**ZNF207 – Zinc finger protein 207 in Gallus gallus [A0A1D5PN34]**

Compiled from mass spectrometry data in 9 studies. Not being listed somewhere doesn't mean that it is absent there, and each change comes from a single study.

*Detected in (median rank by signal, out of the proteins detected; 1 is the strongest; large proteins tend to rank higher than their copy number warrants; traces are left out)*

midbrain: rank 430 of 5800 (1 study)
chondrogenic micromass culture: rank 700 of 5900 (1 study)
brain: rank 1100 of 6300 (1 study)
liver: rank 1200 of 5300 (1 study)
DT40 cells: rank 1200 of 5100 (2 studies, 1200 to 1300)
embryonic fibroblasts: rank 940 of 2300 (1 study)
bursa of Fabricius (Gallus gallus with Reticuloendotheliosis virus): rank 1500 of 5600 (1 study)

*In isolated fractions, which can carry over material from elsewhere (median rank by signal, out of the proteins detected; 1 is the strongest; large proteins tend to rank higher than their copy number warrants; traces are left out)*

DT40 cells, chromatin: rank 350 of 4200 (1 study)

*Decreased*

day 15 vs day 1 of chondrogenic culture — chondrogenic micromass cultures from chicken embryonic limb bud chondroprogenitor cells — 1.5x (n=3)

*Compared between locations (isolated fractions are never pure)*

migrasomes (collagen) vs cell body — Gallus gallus embryo cells — 2x lower (n=3)
migrasomes (trypsin) vs cell body — Gallus gallus embryo cells — 2.1x lower (n=2)